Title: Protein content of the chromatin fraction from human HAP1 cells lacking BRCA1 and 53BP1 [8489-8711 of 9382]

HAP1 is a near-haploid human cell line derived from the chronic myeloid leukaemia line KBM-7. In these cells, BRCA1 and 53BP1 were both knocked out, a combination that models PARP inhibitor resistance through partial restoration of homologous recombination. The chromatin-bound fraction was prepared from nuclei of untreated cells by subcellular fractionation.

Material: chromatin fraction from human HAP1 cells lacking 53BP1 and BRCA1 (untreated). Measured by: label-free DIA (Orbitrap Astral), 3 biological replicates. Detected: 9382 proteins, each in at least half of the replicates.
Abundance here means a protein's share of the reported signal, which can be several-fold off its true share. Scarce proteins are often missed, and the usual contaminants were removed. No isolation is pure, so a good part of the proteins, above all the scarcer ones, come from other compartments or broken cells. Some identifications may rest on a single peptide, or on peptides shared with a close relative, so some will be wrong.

• PTPDC1 Protein tyrosine phosphatase domain-containing protein 1  3.3 ppm
• REV3L DNA polymerase zeta catalytic subunit  3.3 ppm, known location: nucleus
• SELENOM Selenoprotein M  3.3 ppm, known location: cytoplasm and perinuclear region
• SLIT3 Slit homolog 3 protein  3.3 ppm, known location: secreted
• KCNJ11 ATP-sensitive inward rectifier potassium channel 11  3.3 ppm, known location: membrane
• POLR3G DNA-directed RNA polymerase III subunit RPC7  3.3 ppm, found in 2 of 3, known location: nucleus and cytoplasm
• JAK2 Tyrosine-protein kinase JAK2  3.3 ppm, known location: endomembrane system and cytoplasm
• LEPR Leptin receptor  3.3 ppm, known location: cell membrane and basolateral cell membrane
• FAM200C Protein FAM200C  3.3 ppm
• GSTA3/GSTA5 Glutathione S-transferase A3  3.3 ppm, found in 2 of 3, known location: cytoplasm
• ACVR1C Activin receptor type-1C  3.3 ppm, known location: membrane
• SNX16 Sorting nexin-16  3.3 ppm, known location: early endosome membrane and late endosome membrane
• IFT46 Intraflagellar transport protein 46 homolog  3.3 ppm, known location: cytoplasm and cytoskeleton
• HMX2 Homeobox protein HMX2  3.3 ppm, known location: nucleus
• SLITRK5 SLIT and NTRK-like protein 5  3.3 ppm, known location: membrane
• YDJC Carbohydrate deacetylase  3.3 ppm
• C2orf68 UPF0561 protein C2orf68  3.2 ppm
• GPATCH3 G patch domain-containing protein 3  3.2 ppm, known location: nucleus and cytoplasm
• NLGN2 Neuroligin-2  3.2 ppm, known location: cell membrane and postsynaptic cell membrane
• PIK3CD Phosphatidylinositol 4,5-bisphosphate 3-kinase catalytic subunit delta isoform  3.2 ppm, known location: cytoplasm
• OSBP2 Oxysterol-binding protein 2  3.2 ppm, known location: membrane and cytoplasmic vesicle
• CCDC71 Coiled-coil domain-containing protein 71  3.2 ppm
• ANKRD13B Ankyrin repeat domain-containing protein 13B  3.2 ppm, known location: cell membrane and late endosome
• ZRANB3 DNA annealing helicase and endonuclease ZRANB3  3.2 ppm, known location: nucleus and chromosome
• ERN1 Serine/threonine-protein kinase/endoribonuclease IRE1  3.2 ppm, known location: endoplasmic reticulum
• ERFE Erythroferrone  3.2 ppm, known location: secreted
• H1-6 Histone H1t  3.2 ppm, known location: nucleus and chromosome
• GGNBP2 Gametogenetin-binding protein 2  3.2 ppm, known location: cytoplasmic vesicle
• RPS6KC1 Ribosomal protein S6 kinase delta-1  3.2 ppm, known location: cytoplasm and membrane
• GLRX2 Glutaredoxin-2, mitochondrial  3.2 ppm, known location: mitochondrion and nucleus
• ELL3 RNA polymerase II elongation factor ELL3  3.2 ppm, known location: nucleus
• GSPT2 Eukaryotic peptide chain release factor GTP-binding subunit ERF3B  3.2 ppm, known location: cytoplasm
• PRADC1 Protease-associated domain-containing protein 1  3.2 ppm, known location: secreted
• SH3RF1 E3 ubiquitin-protein ligase SH3RF1  3.2 ppm, known location: cytoplasm and perinuclear region
• TMEM102 Transmembrane protein 102  3.2 ppm, known location: cell membrane
• PANX2 Pannexin-2  3.2 ppm, known location: cell membrane and Golgi
• PHACTR2 Phosphatase and actin regulator 2  3.2 ppm, known location: membrane
• MAP2 Microtubule-associated protein 2  3.2 ppm, known location: cytoplasm and cytoskeleton
• SIK3 Serine/threonine-protein kinase SIK3  3.2 ppm, known location: cytoplasm
• STK33 Serine/threonine-protein kinase 33  3.2 ppm, known location: cytoplasm and cytoskeleton
• ZNF688 Zinc finger protein 688  3.2 ppm, known location: nucleus
• PCGF1 Polycomb group RING finger protein 1  3.2 ppm, known location: nucleus
• VAMP3 Vesicle-associated membrane protein 3  3.2 ppm, known location: early endosome membrane and recycling endosome membrane
• RUNX1T1 Protein CBFA2T1  3.2 ppm, known location: nucleus
• TRAK1 Trafficking kinesin-binding protein 1  3.2 ppm, known location: cytoplasm and nucleus
• XIRP2 Xin actin-binding repeat-containing protein 2  3.2 ppm, known location: cell junction
• KLHL8 Kelch-like protein 8  3.2 ppm
• PTPN18 Tyrosine-protein phosphatase non-receptor type 18  3.2 ppm, known location: nucleus and cytoplasm
• GSTM4 Glutathione S-transferase Mu 4  3.2 ppm, known location: cytoplasm
• ZNF672 Zinc finger protein 672  3.2 ppm, known location: nucleus
• PBX3 Pre-B-cell leukemia transcription factor 3  3.2 ppm, known location: nucleus
• LNX2 Ligand of Numb protein X 2  3.2 ppm
• TBKBP1 TANK-binding kinase 1-binding protein 1  3.1 ppm
• FBXL15 F-box/LRR-repeat protein 15  3.1 ppm, known location: cytoplasm
• MAGEF1 Melanoma-associated antigen F1  3.1 ppm
• CRIP2 Cysteine-rich protein 2  3.1 ppm
• TSPYL4 Testis-specific Y-encoded-like protein 4  3.1 ppm
• TSEN15 tRNA-splicing endonuclease subunit Sen15  3.1 ppm, found in 2 of 3, known location: nucleus and nucleolus
• ANKRD39 Ankyrin repeat domain-containing protein 39  3.1 ppm
• ANO8 Anoctamin-8  3.1 ppm, known location: cell membrane
• SFR1 Swi5-dependent recombination DNA repair protein 1 homolog  3.1 ppm, known location: nucleus
• RNF17 RING finger protein 17  3.1 ppm, found in 2 of 3, known location: cytoplasm and nucleus
• DEPDC1 DEP domain-containing protein 1A  3.1 ppm, known location: nucleus
• GABRB3 Gamma-aminobutyric acid receptor subunit beta-3  3.1 ppm, known location: postsynaptic cell membrane and cell membrane
• ANKRD9 Ankyrin repeat domain-containing protein 9  3.1 ppm, known location: cytoplasmic vesicle and cytoplasm
• TLX1 T-cell leukemia homeobox protein 1  3.1 ppm, known location: nucleus
• ZUP1 Zinc finger-containing ubiquitin peptidase 1  3.1 ppm, known location: cytoplasm and nucleus
• AKR1C2 Aldo-keto reductase family 1 member C2  3.1 ppm, known location: cytoplasm and cytosol
• TENT4A Terminal nucleotidyltransferase 4A  3.1 ppm, known location: cytoplasm and nucleus
• ZDHHC2 Palmitoyltransferase ZDHHC2  3.1 ppm, known location: postsynaptic density and postsynaptic recycling endosome membrane
• TMEM175 Endosomal/lysosomal proton channel TMEM175  3.1 ppm, known location: endosome membrane and lysosome
• ARV1 Protein ARV1  3.1 ppm, known location: endoplasmic reticulum
• TBX1 T-box transcription factor TBX1  3.1 ppm, known location: nucleus
• PXDC1 PX domain-containing protein 1  3.1 ppm, found in 2 of 3
• SLC44A2 Choline transporter-like protein 2  3.1 ppm, known location: cell membrane and mitochondrion
• RMND1 Required for meiotic nuclear division protein 1 homolog  3.1 ppm, known location: mitochondrion
• GLCCI1 Glucocorticoid-induced transcript 1 protein  3.1 ppm
• RASSF1 Ras association domain-containing protein 1  3.1 ppm, known location: cytoplasm and cytoskeleton
• SH3PXD2A SH3 and PX domain-containing protein 2A  3.1 ppm, known location: cytoplasm and cell projection
• RIMKLB Beta-citrylglutamate synthase B  3.1 ppm, known location: cytoplasm
• SLC36A1 Proton-coupled amino acid transporter 1  3.1 ppm, known location: cell membrane and apical cell membrane
• UQCC4 Ubiquinol-cytochrome c reductase complex assembly factor 4  3.1 ppm, known location: mitochondrion
• MAPK8IP3 C-Jun-amino-terminal kinase-interacting protein 3  3.1 ppm, known location: cytoplasm and Golgi
• ZNF608 Zinc finger protein 608  3.1 ppm
• B9D1 B9 domain-containing protein 1  3.1 ppm, known location: cytoplasm and cytoskeleton
• COQ2 4-hydroxybenzoate polyprenyltransferase, mitochondrial  3.1 ppm, known location: mitochondrion
• MCOLN1 Mucolipin-1  3.1 ppm, known location: late endosome membrane and lysosome
• UBE3B Ubiquitin-protein ligase E3B  3.1 ppm, known location: postsynaptic density
• F2RL1 Proteinase-activated receptor 2  3.1 ppm, known location: cell membrane
• PRPH Peripherin  3.1 ppm, known location: cytoplasm and cytoskeleton
• GMCL1 Germ cell-less protein-like 1  3.1 ppm, known location: nucleus
• PREX2 Phosphatidylinositol 3,4,5-trisphosphate-dependent Rac exchanger 2 protein  3.1 ppm, found in 2 of 3
• CYP27C1 Cytochrome P450 27C1  3 ppm, known location: mitochondrion
• AMER1 APC membrane recruitment protein 1  3 ppm, known location: cytoplasm and cell membrane
• PACRGL PACRG-like protein  3 ppm
• HOXD13 Homeobox protein Hox-D13  3 ppm, known location: nucleus
• TRIM6 Tripartite motif-containing protein 6  3 ppm, found in 2 of 3, known location: cytoplasm
• PHAF1 Phagosome assembly factor 1  3 ppm, found in 2 of 3, known location: cytoplasm and preautophagosomal structure
• CCDC34 Coiled-coil domain-containing protein 34  3 ppm, known location: cell projection and cilium
• FMN2 Formin-2  3 ppm, known location: cytoplasm and cytoskeleton
• HOXC6 Homeobox protein Hox-C6  3 ppm, known location: nucleus
• WNT5A Protein Wnt-5a  3 ppm, found in 2 of 3, known location: secreted and extracellular space
• CUEDC1 CUE domain-containing protein 1  3 ppm
• ST3GAL5 Lactosylceramide alpha-2,3-sialyltransferase  3 ppm, known location: Golgi
• ARLN Sarcoplasmic/endoplasmic reticulum calcium ATPase regulator ARLN  3 ppm, known location: endoplasmic reticulum
• GLRX Glutaredoxin-1  3 ppm, known location: cytoplasm
• RWDD2A RWD domain-containing protein 2A  3 ppm
• ABCG4 ATP-binding cassette sub-family G member 4  3 ppm, found in 2 of 3, known location: cell membrane and cytoplasmic vesicle membrane
• STN1 CST complex subunit STN1  3 ppm, known location: nucleus and chromosome
• EML5/EML6 Echinoderm microtubule-associated protein-like 5  3 ppm, known location: cytoplasm and cytoskeleton
• MFAP4 Microfibril-associated glycoprotein 4  3 ppm, known location: secreted and extracellular space
• NR1D1 Nuclear receptor subfamily 1 group D member 1  3 ppm, known location: nucleus and cytoplasm
• SLC35F2 Solute carrier family 35 member F2  3 ppm, known location: membrane
• FOXF2 Forkhead box protein F2  3 ppm, known location: nucleus
• TFDP3 Transcription factor Dp family member 3  3 ppm, known location: nucleus and cytoplasm
• DTX2 Probable E3 ubiquitin-protein ligase DTX2  3 ppm, known location: cytoplasm and nucleus
• ZKSCAN4 Zinc finger protein with KRAB and SCAN domains 4  3 ppm, known location: nucleus
• PAM Peptidyl-glycine alpha-amidating monooxygenase  3 ppm, known location: cytoplasmic vesicle and secretory vesicle membrane
• BCL11B B-cell lymphoma/leukemia 11B  3 ppm, known location: nucleus
• RNF43 E3 ubiquitin-protein ligase RNF43  3 ppm, found in 2 of 3, known location: cell membrane and endoplasmic reticulum
• STARD5 StAR-related lipid transfer protein 5  3 ppm
• CEP68 Centrosomal protein of 68 kDa  3 ppm, known location: cytoplasm and cytoskeleton
• TSHZ3 Teashirt homolog 3  3 ppm, known location: nucleus and cell projection
• HOXC10 Homeobox protein Hox-C10  3 ppm, known location: nucleus
• UBE2F NEDD8-conjugating enzyme UBE2F  3 ppm
• MIGA2 Mitoguardin 2  3 ppm, known location: mitochondrion
• ABHD18 Protein ABHD18  3 ppm, known location: secreted
• ELOVL7 Very long chain fatty acid elongase 7  3 ppm, known location: endoplasmic reticulum
• ZNF407 Zinc finger protein 407  3 ppm, known location: nucleus
• ZNF91 Zinc finger protein 91  3 ppm, known location: nucleus
• HPS4 BLOC-3 complex member HPS4  3 ppm
• MBD4 Methyl-CpG-binding domain protein 4  3 ppm, known location: nucleus
• ZNF616 Zinc finger protein 616  3 ppm, known location: nucleus
• POM121 Nuclear envelope pore membrane protein POM 121  2.9 ppm, known location: nucleus and nuclear pore complex
• SFXN3 Sideroflexin-3  2.9 ppm, known location: mitochondrion
• RCBTB1 RCC1 and BTB domain-containing protein 1  2.9 ppm, known location: nucleus
• POLK DNA polymerase kappa  2.9 ppm, known location: nucleus
• RNF26 E3 ubiquitin-protein ligase RNF26  2.9 ppm, known location: endoplasmic reticulum
• TOX2 TOX high mobility group box family member 2  2.9 ppm, known location: nucleus
• C6orf47 Uncharacterized protein C6orf47  2.9 ppm
• EFCAB7 EF-hand calcium-binding domain-containing protein 7  2.9 ppm, known location: cell projection and cilium membrane
• FER Tyrosine-protein kinase Fer  2.9 ppm, known location: cytoplasm and cytoskeleton
• PLPP1 Phospholipid phosphatase 1  2.9 ppm, known location: cell membrane and apical cell membrane
• ASH1L Histone-lysine N-methyltransferase ASH1L  2.9 ppm, known location: nucleus and cell junction
• PIAS3 E3 SUMO-protein ligase PIAS3  2.9 ppm, known location: cytoplasm and nucleus
• CCDC82 Coiled-coil domain-containing protein 82  2.9 ppm
• MYNN Myoneurin  2.9 ppm, known location: nucleus
• ARHGEF5 Rho guanine nucleotide exchange factor 5  2.9 ppm, known location: cytoplasm and nucleus
• TSPYL2 Testis-specific Y-encoded-like protein 2  2.9 ppm, known location: nucleus and cytoplasm
• KDM6B Lysine-specific demethylase 6B  2.9 ppm, known location: nucleus
• IFT70B Intraflagellar transport protein 70B  2.9 ppm, known location: cell projection and cilium
• ARHGAP26 Rho GTPase-activating protein 26  2.9 ppm, known location: endosome membrane and cytoplasm
• SH3BP5 SH3 domain-binding protein 5  2.9 ppm, known location: cytoplasmic vesicle membrane and mitochondrion
• TMEM120A Transmembrane protein 120A  2.9 ppm, known location: cell membrane and nucleus
• ASB8 Ankyrin repeat and SOCS box protein 8  2.9 ppm, known location: cytoplasm
• PLEKHH1 Pleckstrin homology domain-containing family H member 1  2.9 ppm, found in 2 of 3
• MAML2 Mastermind-like protein 2  2.9 ppm, known location: nucleus
• FOXO4 Forkhead box protein O4  2.9 ppm, known location: cytoplasm and nucleus
• TMEM132A Transmembrane protein 132A  2.9 ppm, known location: Golgi and endoplasmic reticulum
• TOPORS E3 ubiquitin-protein ligase Topors  2.9 ppm, known location: nucleus and pml body
• MARCHF7 E3 ubiquitin-protein ligase MARCHF7  2.9 ppm, known location: cytoplasm
• RGL2 Ral guanine nucleotide dissociation stimulator-like 2  2.9 ppm
• NEBL/LASP1 Nebulette  2.9 ppm, known location: cytoplasm
• ZNF624 Zinc finger protein 624  2.9 ppm, known location: nucleus
• JDP2 Jun dimerization protein 2  2.9 ppm, known location: nucleus
• TCEAL1 Transcription elongation factor A protein-like 1  2.9 ppm, known location: nucleus
• LIFR Leukemia inhibitory factor receptor  2.9 ppm, known location: cell membrane and secreted
• NEU3 Sialidase-3  2.9 ppm, known location: cell membrane and membrane
• SOBP Sine oculis-binding protein homolog  2.9 ppm
• HS6ST2 Heparan-sulfate 6-O-sulfotransferase 2  2.8 ppm, known location: membrane
• ZCCHC7 Zinc finger CCHC domain-containing protein 7  2.8 ppm, known location: nucleus and nucleolus
• SNX21 Sorting nexin-21  2.8 ppm, known location: cytoplasmic vesicle membrane and early endosome membrane
• ZMYND19 Zinc finger MYND domain-containing protein 19  2.8 ppm, known location: cytoplasm and cell membrane
• ALDH1A3 Retinaldehyde dehydrogenase 3  2.8 ppm, known location: cytoplasm
• CREBZF CREB/ATF bZIP transcription factor  2.8 ppm, known location: nucleus
• SCML1 Sex comb on midleg-like protein 1  2.8 ppm, known location: nucleus
• TEC Tyrosine-protein kinase Tec  2.8 ppm, known location: cytoplasm and cell membrane
• CNNM2 Metal transporter CNNM2  2.8 ppm, known location: cell membrane
• TBCCD1 TBCC domain-containing protein 1  2.8 ppm, known location: cytoplasm and cytoskeleton
• KDELR2 ER lumen protein-retaining receptor 2  2.8 ppm, known location: endoplasmic reticulum and Golgi
• KCTD7 BTB/POZ domain-containing protein KCTD7  2.8 ppm, known location: cell membrane and cytoplasm
• KLHL12 Kelch-like protein 12  2.8 ppm, found in 2 of 3, known location: cytoplasmic vesicle and copii-coated vesicle
• CASTOR1 Cytosolic arginine sensor for mTORC1 subunit 1  2.8 ppm, known location: cytoplasm and cytosol
• PPP2R2C Serine/threonine-protein phosphatase 2A 55 kDa regulatory subunit B gamma isoform  2.8 ppm
• TCN1 Transcobalamin-1  2.8 ppm, found in 2 of 3, known location: secreted
• VAMP8 Vesicle-associated membrane protein 8  2.8 ppm, known location: lysosome and early endosome membrane
• AHR Aryl hydrocarbon receptor  2.8 ppm, known location: cytoplasm and nucleus
• DGCR2 Integral membrane protein DGCR2/IDD  2.8 ppm, known location: membrane
• MYRIP Rab effector MyRIP  2.8 ppm, known location: cytoplasm and perinuclear region
• MCOLN2 Mucolipin-2  2.8 ppm, known location: cell membrane and late endosome membrane
• RUNDC1 RUN domain-containing protein 1  2.8 ppm
• TMEM59L Transmembrane protein 59-like  2.8 ppm, known location: Golgi
• PROS1 Vitamin K-dependent protein S  2.8 ppm, known location: secreted
• MANSC1 MANSC domain-containing protein 1  2.8 ppm, known location: membrane
• MT-ND1 NADH-ubiquinone oxidoreductase chain 1  2.8 ppm, found in 2 of 3, known location: mitochondrion
• STXBP5 Syntaxin-binding protein 5  2.8 ppm, known location: cytoplasm and cell membrane
• CDT1 DNA replication factor Cdt1  2.8 ppm, found in 2 of 3, known location: nucleus and chromosome
• TFEB Transcription factor EB  2.8 ppm, known location: nucleus and cytoplasm
• DALRD3 DALR anticodon-binding domain-containing protein 3  2.8 ppm
• CLDN1 Claudin-1  2.8 ppm, known location: cell junction and tight junction
• FAM110B Protein FAM110B  2.8 ppm, known location: cytoplasm and cytoskeleton
• MSANTD7 Myb/SANT-like DNA-binding domain-containing protein 7  2.8 ppm, found in 2 of 3
• DNAJC14 DnaJ homolog subfamily C member 14  2.8 ppm, known location: endoplasmic reticulum
• NACC2 Nucleus accumbens-associated protein 2  2.8 ppm, known location: nucleus
• MAPK11 Mitogen-activated protein kinase 11  2.8 ppm, known location: cytoplasm and nucleus
• NEFM Neurofilament medium polypeptide  2.7 ppm, known location: cytoplasm and cytoskeleton
• PLEKHH2 Pleckstrin homology domain-containing family H member 2  2.7 ppm, known location: cytoplasm and cytoskeleton
• MOCOS Molybdenum cofactor sulfurase  2.7 ppm
• SGMS2 Phosphatidylcholine:ceramide cholinephosphotransferase 2  2.7 ppm, known location: cell membrane and Golgi
• SEMA4F Semaphorin-4F  2.7 ppm, known location: cell membrane and postsynaptic density
• GPR155 Lysosomal cholesterol signaling protein  2.7 ppm, known location: lysosome
• MAP7D2 MAP7 domain-containing protein 2  2.7 ppm, found in 2 of 3, known location: cytoplasm and cytoskeleton
• TUBD1 Tubulin delta chain  2.7 ppm, known location: nucleus and cytoplasm
• RTN4RL2 Reticulon-4 receptor-like 2  2.7 ppm, known location: cell membrane and membrane raft
• SLC36A4 Neutral amino acid uniporter 4  2.7 ppm, known location: lysosome
• SLC22A5 Organic cation/carnitine transporter 2  2.7 ppm, found in 2 of 3, known location: cell membrane and apical cell membrane
• SLC41A3 Solute carrier family 41 member 3  2.7 ppm, known location: mitochondrion
• POLGARF POLG alternative reading frame  2.7 ppm, known location: nucleus and nucleolus
• SPOP Speckle-type POZ protein  2.7 ppm, known location: nucleus and cytoplasm
• DPH7 Diphthine methyltransferase  2.7 ppm
• ART5 Ecto-ADP-ribosyltransferase 5  2.7 ppm, found in 2 of 3, known location: secreted
• TMEM39B Transmembrane protein 39B  2.7 ppm, known location: endoplasmic reticulum
• SLC35E2B Solute carrier family 35 member E2B  2.7 ppm, known location: membrane